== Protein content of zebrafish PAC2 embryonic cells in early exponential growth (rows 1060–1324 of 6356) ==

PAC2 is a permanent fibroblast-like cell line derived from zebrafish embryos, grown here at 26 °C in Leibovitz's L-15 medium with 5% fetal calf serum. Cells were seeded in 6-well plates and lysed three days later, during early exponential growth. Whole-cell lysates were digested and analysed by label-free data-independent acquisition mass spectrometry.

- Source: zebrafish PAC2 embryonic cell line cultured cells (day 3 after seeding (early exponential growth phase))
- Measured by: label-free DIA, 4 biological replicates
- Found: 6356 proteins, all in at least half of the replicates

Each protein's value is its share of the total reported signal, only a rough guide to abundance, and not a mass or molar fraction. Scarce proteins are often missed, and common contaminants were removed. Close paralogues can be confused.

- npr3 – Natriuretic peptide receptor 3 [150 ppm]
- camk2b1 – calcium/calmodulin-dependent protein kinase [150 ppm]
- plin3 – Perilipin [150 ppm]
- acaa2 – 3-ketoacyl-CoA thiolase, mitochondrial [150 ppm]
- dhfr – dihydrofolate reductase [150 ppm]
- aldob – Fructose-bisphosphate aldolase B [150 ppm]
- hnrnpc – Heterogeneous nuclear ribonucleoproteins C1/C2 isoform X8 [150 ppm]
- txna – Thioredoxin [150 ppm]
- parvaa – Actopaxin [150 ppm]
- rbbp4 – Histone-binding protein RBBP4 [150 ppm]
- bcat2 – Branched-chain-amino-acid aminotransferase [150 ppm]
- ENSBTAP00000009564 [150 ppm]
- siae – Sialate O-acetylesterase precursor [150 ppm]
- isoc1 – Isochorismatase domain-containing protein 1 [150 ppm]
- ehd3 – EH domain-containing protein 3 [150 ppm]
- sec61g – Protein transport protein Sec61 subunit gamma [150 ppm]
- agpat5 – 1-acyl-sn-glycerol-3-phosphate acyltransferase epsilon [150 ppm]
- gpd1c – Glycerol-3-phosphate dehydrogenase [NAD(+)] [150 ppm]
- hspa8b – Heat shock cognate 71 kDa protein [150 ppm]
- glud1b – glutamate dehydrogenase [NAD(P)(+)] [150 ppm]
- emc3 – ER membrane protein complex subunit 3 [150 ppm]
- akap8l – A kinase (PRKA) anchor protein 8-like [150 ppm]
- dhx9 – RNA helicase [150 ppm]
- hpcal1 – Hippocalcin-like protein 1 [150 ppm]
- nckap1 – Nck-associated protein 1 [150 ppm]
- ptmaa – Prothymosin alpha-A [150 ppm]
- cdc42 – Cell division control protein 42 homolog [150 ppm]
- prps1a – Ribose-phosphate pyrophosphokinase 1 [150 ppm]
- dbnlb – Drebrin-like b [150 ppm]
- xpnpep1 – Xaa-Pro aminopeptidase 1 [150 ppm]
- ywhah – 14-3-3 protein eta [150 ppm]
- sec63 – Translocation protein SEC63 homolog [150 ppm]
- igf2bp2a – Insulin-like growth factor 2 mRNA-binding protein 2a [150 ppm]
- loxl4 – protein-lysine 6-oxidase [150 ppm]
- rpl36a – Large ribosomal subunit protein eL42 [150 ppm]
- lima1a – Cytoskeleton-associated LIM domain protein [150 ppm]
- sccpdhb – Saccharopine dehydrogenase-like oxidoreductase [150 ppm]
- lpp – LIM domain containing preferred translocation partner in lipoma [150 ppm]
- thbs1b – Thrombospondin-1 [150 ppm]
- rps17 – Small ribosomal subunit protein eS17 [150 ppm]
- tax1bp3 – Tax1-binding protein 3 [150 ppm]
- usp10 – Ubiquitin carboxyl-terminal hydrolase [150 ppm]
- cdc42ep4b – CDC42 effector protein (Rho GTPase-binding) 4b [150 ppm]
- p4ha2 – procollagen-proline 4-dioxygenase [140 ppm]
- dnmt1 – DNA (cytosine-5)-methyltransferase [140 ppm]
- eci1 – Enoyl-CoA delta isomerase 1, mitochondrial [140 ppm]
- sult6b1 – Sulfotransferase 6B1 [140 ppm]
- ganabb – Neutral alpha-glucosidase AB [140 ppm]
- srsf9 – Serine/arginine-rich splicing factor 9 [140 ppm]
- mcm4 – DNA replication licensing factor MCM4 [140 ppm]
- u2af1 – Splicing factor U2AF 35 kDa subunit [140 ppm]
- slc25a24 – Mitochondrial adenyl nucleotide antiporter SLC25A24 [140 ppm]
- tm9sf2 – Transmembrane 9 superfamily member [140 ppm]
- col1a1b – Collagen, type I, alpha 1b isoform X1 [140 ppm]
- hmgn2 – High mobility group nucleosomal-binding domain 2 [140 ppm]
- ktn1 – Kinectin 1 [140 ppm]
- braf – non-specific serine/threonine protein kinase [140 ppm]
- safb – Scaffold attachment factor B [140 ppm]
- mat2aa – S-adenosylmethionine synthase [140 ppm]
- dpysl3 – Dihydropyrimidinase-related protein 3 [140 ppm]
- smc1al – Structural maintenance of chromosomes protein [140 ppm]
- ergic1 – Endoplasmic reticulum-Golgi intermediate compartment protein 1 [140 ppm]
- plod3 – procollagen-lysine 5-dioxygenase [140 ppm]
- cratb – Carnitine O-acetyltransferase b [140 ppm]
- hnrnpr – Heterogeneous nuclear ribonucleoprotein R [140 ppm]
- pcolce2b – Procollagen C-endopeptidase enhancer 2b [140 ppm]
- cops3 – COP9 signalosome complex subunit 3 [140 ppm]
- ndufa13 – NADH dehydrogenase [ubiquinone] 1 alpha subcomplex subunit 13 [140 ppm]
- hcfc1b – Host cell factor 1 [140 ppm]
- cnot1 – CCR4-NOT transcription complex subunit 1 [140 ppm]
- septin9b – Septin 9b [140 ppm]
- nedd8 – Ubiquitin-like protein NEDD8 [140 ppm]
- A0A8M9P2V3 [140 ppm]
- ndufs2 – NADH dehydrogenase [ubiquinone] iron-sulfur protein 2, mitochondrial [140 ppm]
- rad21a – Double-strand-break repair protein rad21 homolog A [140 ppm]
- adh5 – S-(hydroxymethyl)glutathione dehydrogenase [140 ppm]
- slc2a1b – Solute carrier family 2 member 1b [140 ppm]
- ndufv2 – NADH dehydrogenase [ubiquinone] flavoprotein 2, mitochondrial [140 ppm]
- A0A8M3B2N6 [140 ppm]
- ppm1g – Protein phosphatase 1G [140 ppm]
- smc4 – Structural maintenance of chromosomes protein [140 ppm]
- calua – Calumenin-A [140 ppm]
- acsl3b – long-chain-fatty-acid--CoA ligase [140 ppm]
- porb – NADPH--cytochrome P450 reductase [140 ppm]
- A0A8M6Z144 [140 ppm]
- psmg1 – Proteasome assembly chaperone 1 [140 ppm]
- myl6 – Myosin light polypeptide 6 [140 ppm]
- prmt5 – Protein arginine N-methyltransferase 5 [140 ppm]
- arfgap2 – ADP-ribosylation factor GTPase-activating protein 2 [140 ppm]
- gna11b – Guanine nucleotide-binding protein subunit alpha [140 ppm]
- poldip2 – Polymerase delta-interacting protein 2 [140 ppm]
- si:ch211-204c21.1 – Disabled homolog 2 [140 ppm]
- hdac10 – Polyamine deacetylase HDAC10 [140 ppm]
- bxdc2 – Ribosome biogenesis protein BRX1 homolog [140 ppm]
- vps35 – Vacuolar protein sorting-associated protein 35 [140 ppm]
- snrpa1 – Small nuclear ribonucleoprotein polypeptide A' [140 ppm]
- A0A8M1RKE0 [140 ppm]
- rbm12bb – RNA binding motif protein 12B [140 ppm]
- ctnnb1 – Catenin beta-1 [140 ppm]
- enosf1 – Mitochondrial enolase superfamily member 1 [140 ppm]
- stmn1a – Stathmin [140 ppm]
- trappc4 – Trafficking protein particle complex subunit [140 ppm]
- larp1b – La-related protein 1B isoform X3 [140 ppm]
- rpia – Ribose-5-phosphate isomerase [140 ppm]
- A0A8M6Z1M3 [140 ppm]
- snrpg – Small nuclear ribonucleoprotein G [140 ppm]
- dync1i2b – Dynein, cytoplasmic 1, intermediate chain 2b [140 ppm]
- pitpnaa – Phosphatidylinositol transfer protein alpha isoform [140 ppm]
- ap2s1 – AP complex subunit sigma [140 ppm]
- surf4 – Surfeit locus protein 4 [140 ppm]
- aldh9a1a – 4-trimethylaminobutyraldehyde dehydrogenase A [140 ppm]
- acsl3a – long-chain-fatty-acid--CoA ligase [140 ppm]
- nop2 – 28S rRNA (Cytosine(4447)-C(5))-methyltransferase [130 ppm]
- tm7sf2 – Delta(14)-sterol reductase TM7SF2 [130 ppm]
- eif2b3 – Translation initiation factor eIF2B subunit gamma [130 ppm]
- ap3b1a – AP-3 complex subunit beta [130 ppm]
- bop1 – Ribosome biogenesis protein bop1 [130 ppm]
- puf60a – Poly(U)-binding-splicing factor PUF60a isoform X3 [130 ppm]
- flii – Protein flightless-1 homolog [130 ppm]
- bzw1a – eIF5-mimic protein 2-A [130 ppm]
- gpx7 – Glutathione peroxidase [130 ppm]
- nipsnap2 – Protein NipSnap homolog 2 [130 ppm]
- pdlim4 – PDZ and LIM domain protein 4 [130 ppm]
- nup155 – Nuclear pore complex protein Nup155 [130 ppm]
- sec13 – Protein SEC13 homolog [130 ppm]
- cmbl – Carboxymethylenebutenolidase homolog [130 ppm]
- mul3 – RING-type E3 ubiquitin transferase [130 ppm]
- aass – Alpha-aminoadipic semialdehyde synthase, mitochondrial [130 ppm]
- rangap1a – Ran GTPase-activating protein 1 [130 ppm]
- eif3ha – Eukaryotic translation initiation factor 3 subunit H-A [130 ppm]
- dnajc8 – DnaJ homolog subfamily C member 8 [130 ppm]
- dnm2b – dynamin GTPase [130 ppm]
- dldh – Dihydrolipoyl dehydrogenase [130 ppm]
- csnk1da – Casein kinase I isoform delta-A [130 ppm]
- slc33a1 – Acetyl-coenzyme A transporter 1 [130 ppm]
- cald1a – Caldesmon 1a isoform X1 [130 ppm]
- prkcaa – Protein kinase C [130 ppm]
- sec31a – Protein transport protein Sec31A [130 ppm]
- mgst3b – Glutathione S-transferase 3, mitochondrial [130 ppm]
- A0A8M2B3F0 [130 ppm]
- pgrmc2 – Membrane-associated progesterone receptor component 2 [130 ppm]
- wu:fk11h08 – Uncharacterized protein isoform X5 [130 ppm]
- me3 – Malic enzyme [130 ppm]
- A0A8M9PCW9 [130 ppm]
- pycr1b – Pyrroline-5-carboxylate reductase [130 ppm]
- hmgb1a – High mobility group box 1a [130 ppm]
- Q6PI45 [130 ppm]
- mdh1ab – Malate dehydrogenase [130 ppm]
- myo1cb – Unconventional myosin-Ic [130 ppm]
- ncln – BOS complex subunit ncln [130 ppm]
- A0A8M6YZX7 [130 ppm]
- napab – N-ethylmaleimide sensitive fusion protein attachment protein alpha [130 ppm]
- hnrnpdl – Heterogeneous nuclear ribonucleoprotein D-like [130 ppm]
- ENSBTAP00000018701 [130 ppm]
- tagln3b – Transgelin [130 ppm]
- psmg3 – Proteasome (Prosome, macropain) assembly Chaperone 3 [130 ppm]
- si:ch73-368j24.11 – Histone H1 [130 ppm]
- rps21 – Small ribosomal subunit protein eS21 [130 ppm]
- esyt2a – Extended synaptotagmin-2-A isoform X1 [130 ppm]
- nampt1 – Nicotinamide phosphoribosyltransferase [130 ppm]
- gbf1 – Golgi-specific brefeldin A-resistance guanine nucleotide exchange factor 1 [130 ppm]
- dad1 – Dolichyl-diphosphooligosaccharide--protein glycosyltransferase subunit DAD1 [130 ppm]
- emc6 – ER membrane protein complex subunit 6 [130 ppm]
- arhgdia – Rho GDP-dissociation inhibitor 1 [130 ppm]
- cisd2 – CDGSH iron-sulfur domain-containing protein 2 [130 ppm]
- flot2a – Flotillin-2a [130 ppm]
- mt-nd2 – NADH-ubiquinone oxidoreductase chain 2 [130 ppm]
- osgep – tRNA N6-adenosine threonylcarbamoyltransferase [130 ppm]
- gnai2b – Guanine nucleotide-binding protein G(i) subunit alpha-2 [130 ppm, seen in 3 of 4]
- bin1b – Bridging integrator 1b [130 ppm]
- scp2b – Sterol carrier protein 2b [130 ppm]
- fabp7a – Brain-type fatty acid-binding protein [130 ppm]
- gnmt – Glycine N-methyltransferase [130 ppm]
- atp2b1a – Calcium-transporting ATPase [130 ppm]
- atp6v0cb – V-type proton ATPase proteolipid subunit [130 ppm]
- eif4g3b – Eukaryotic translation initiation factor 4 gamma 3 isoform X8 [130 ppm]
- rab14l – Ras-related protein Rab-14 [130 ppm]
- faf2 – FAS-associated factor 2 [130 ppm]
- serpinb14 – Serpin B6 [130 ppm]
- uqcc1 – Ubiquinol-cytochrome-c reductase complex assembly factor 1 [130 ppm]
- apip – Methylthioribulose-1-phosphate dehydratase [130 ppm]
- serhl – Serine hydrolase-like protein [130 ppm]
- tdh – L-threonine 3-dehydrogenase, mitochondrial [130 ppm]
- stau2 – Double-stranded RNA-binding protein Staufen homolog 2 [130 ppm]
- tjp1a – Zona occludens protein 1 [130 ppm]
- rangap1b – Ran GTPase-activating protein 1 [130 ppm]
- cox6c – Cytochrome c oxidase subunit 6C [120 ppm]
- map2k2b – Dual specificity mitogen-activated protein kinase kinase 2 [120 ppm]
- eif4g2a – Eukaryotic translation initiation factor 4 gamma 2 [120 ppm]
- xrcc6 – DNA helicase [120 ppm]
- cavin2a – Caveolae-associated protein 2a [120 ppm]
- unm_hu7910 – Aspartyl/asparaginyl beta-hydroxylase isoform X3 [120 ppm]
- ogt.1 – UDP-N-acetylglucosamine--peptide N-acetylglucosaminyltransferase 110 kDa subunit [120 ppm]
- srsf5a – Serine/arginine-rich splicing factor 5 [120 ppm]
- prkar1aa – cAMP-dependent protein kinase type I-alpha regulatory subunit [120 ppm]
- alyref – THO complex subunit 4 [120 ppm]
- fah – Fumarylacetoacetase [120 ppm]
- acads – Short-chain specific acyl-CoA dehydrogenase, mitochondrial [120 ppm]
- osbpl2b – Oxysterol-binding protein [120 ppm]
- adi1 – Acireductone dioxygenase [120 ppm]
- casp7 – Caspase-7 isoform X4 [120 ppm]
- cutc – Copper homeostasis protein cutC homolog [120 ppm]
- anxa3b – Annexin [120 ppm]
- hrasa – small monomeric GTPase [120 ppm]
- sacm1la – Phosphatidylinositol-3-phosphatase SAC1-A [120 ppm]
- slc27a4 – Arachidonate--CoA ligase [120 ppm]
- rbm8a – RNA-binding protein 8A [120 ppm]
- glt8d1 – Glycosyltransferase 8 domain-containing protein 1 [120 ppm]
- atp6v1g1 – V-type proton ATPase subunit G [120 ppm]
- rpl32 – 60S ribosomal protein L32 [120 ppm]
- hibadhb – 3-hydroxyisobutyrate dehydrogenase [120 ppm]
- hcfc1a – Host cell factor 1 [120 ppm]
- A0A8M9PFT6 [120 ppm]
- ttc27 – Tetratricopeptide repeat protein 27 [120 ppm]
- lemd3 – Inner nuclear membrane protein Man1 [120 ppm]
- snx12 – Sorting nexin 12 [120 ppm]
- purab – Purine-rich element-binding protein Ab [120 ppm]
- A0A8M1RN75 [120 ppm]
- A0A8M9P6N0 [120 ppm, seen in 3 of 4]
- A0A8M9QF30 [120 ppm]
- snap23.1 – Synaptosomal-associated protein [120 ppm]
- zgc:101569 – Uncharacterized protein LOC449822 isoform 1 [120 ppm]
- csk – Tyrosine-protein kinase [120 ppm]
- ppp4cb – Serine/threonine-protein phosphatase 4 catalytic subunit B [120 ppm]
- acot9.1 – Acyl-CoA thioesterase 9, tandem duplicate 1 [120 ppm]
- ENSBTAP00000011576 [120 ppm]
- rbbp7 – Histone-binding protein RBBP7 [120 ppm]
- atp2a3 – Calcium-transporting ATPase [120 ppm]
- acot20 – Acyl-CoA thioesterase 20 [120 ppm]
- A0A8M9PSH6 [120 ppm]
- si:dkey-28b4.8 – Calcium-transporting ATPase [120 ppm]
- wdr5 – WD repeat domain 5 [120 ppm]
- lrrc47 – Leucine-rich repeat-containing protein 47 [120 ppm]
- colgalt1a – procollagen galactosyltransferase [120 ppm]
- ppifb – Peptidyl-prolyl cis-trans isomerase [120 ppm]
- puf60b – Poly(U)-binding-splicing factor PUF60-B [120 ppm]
- ddx18 – ATP-dependent RNA helicase [120 ppm]
- rpa2 – Replication factor A protein 2 [120 ppm]
- nme3 – Nucleoside diphosphate kinase 3 [120 ppm]
- syne3 – Nesprin-3 [120 ppm]
- cept1a – Choline/ethanolaminephosphotransferase 1 [120 ppm]
- dpm1 – Dolichol-phosphate mannosyltransferase subunit 1 [120 ppm]
- slc6a16b – Transporter [120 ppm]
- si:ch211-132g1.3 – Uncharacterized protein si:ch211-132g1.3 isoform X3 [120 ppm]
- ctsz – Cathepsin Z [120 ppm]
- pgp – Glycerol-3-phosphate phosphatase [120 ppm]
- pld7 – 5'-3' exonuclease PLD3 isoform X1 [120 ppm]
- cluh – Clustered mitochondria protein homolog [120 ppm]
- pgls – 6-phosphogluconolactonase [120 ppm]
- tbl2 – Transducin (Beta)-like 2 [120 ppm]
- cpsf6 – Cleavage and polyadenylation specificity factor subunit 6 [120 ppm]
- nudcd3 – NudC domain-containing protein 3 [120 ppm]
- matr3l1.2 – Matrin 3-like 1.1 [120 ppm]
- rer1 – Protein RER1 [120 ppm]
- sec23a – Protein transport protein Sec23A [120 ppm]
- A0A8M9PM25 [120 ppm]
- afg3l1 – Mitochondrial inner membrane m-AAA protease component AFG3L1 [120 ppm]
- pnp5b – Purine nucleoside phosphorylase [120 ppm]
- gcsha – Glycine cleavage system H protein [120 ppm]
- hnrnpua – Heterogeneous nuclear ribonucleoprotein U isoform X2 [120 ppm]
- tpm4b – Tropomyosin 4b [120 ppm]
- man2b1 – Alpha-mannosidase [120 ppm]
- lgals9l3 – Galectin [120 ppm]
- dnaja2a – DnaJ homolog subfamily A member 2 [120 ppm]
- arhgap1 – Arhgap1 protein [120 ppm]